MAP2K2 (Dual specificity mitogen-activated protein kinase kinase 2) in Sus scrofa [A0A5G2RHW3]

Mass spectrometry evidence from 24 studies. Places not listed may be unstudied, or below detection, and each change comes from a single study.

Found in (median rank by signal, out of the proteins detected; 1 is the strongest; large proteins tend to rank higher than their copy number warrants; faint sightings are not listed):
proximal colon	rank 430 of 3500 (1 study)
left ventricle	rank 770 of 5000 (1 study)
right ventricle	rank 810 of 5000 (1 study)
left atrium	rank 940 of 5200 (1 study)
right atrium	rank 960 of 5200 (1 study)
lung	rank 890 of 4200 (2 studies, 770 to 1000)
IPEC-J2 cells	rank 760 of 2000 (1 study)
pancreas	rank 1400 of 6500 (2 studies, 1000 to 1700)
endometrium	rank 1300 of 5100 (1 study)
lung lower lobe	rank 1000 of 3200 (1 study)
kidney	rank 1100 of 3300 (1 study)
cecum	rank 1100 of 3500 (1 study)
IPEC-J2 cells (Sus scrofa with Salmonella enterica)	rank 880 of 2100 (1 study)
peripheral blood mononuclear cells	rank 1100 of 2800 (1 study)
caudate nucleus	rank 1400 of 5100 (1 study)
stomach pylorus	rank 1100 of 3000 (1 study)
heart left ventricle	rank 1300 of 3500 (1 study)
granulosa cells	rank 1300 of 3700 (2 studies, 950 to 1700)
lung upper lobe	rank 1200 of 2900 (1 study)
lung	rank 1500 of 4600 (1 study)
longissimus dorsi muscle	rank 1600 of 5100 (1 study)
cerebral cortex	rank 1500 of 4600 (1 study)
pituitary gland	rank 1800 of 6400 (1 study)
airway leukocytes	rank 1100 of 2400 (1 study)
jejunum	rank 1500 of 3500 (1 study)
pancreatic ductal organoids	rank 2500 of 8300 (1 study)
artery	rank 1300 of 2100 (1 study)
liver	rank 1700 of 3700 (2 studies, 1100 to 2300)
stomach fundus	rank 1400 of 2400 (1 study)
distal colon	rank 1800 of 3200 (1 study)
skeletal muscle	rank 2000 of 3000 (1 study)
ileum	rank 2100 of 3300 (1 study)
anterior pituitary cells	rank 3200 of 6400 (1 study)
duodenum	rank 2400 of 3500 (1 study)

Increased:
6 months vs 0 months old, large-body Lijiang pigs — longissimus dorsi muscle of large-body Lijiang pigs — 1.5-fold (n=3)
6 months vs 0 months old, small-body Lijiang pigs — longissimus dorsi muscle of small-body Lijiang pigs — 1.7-fold (n=3)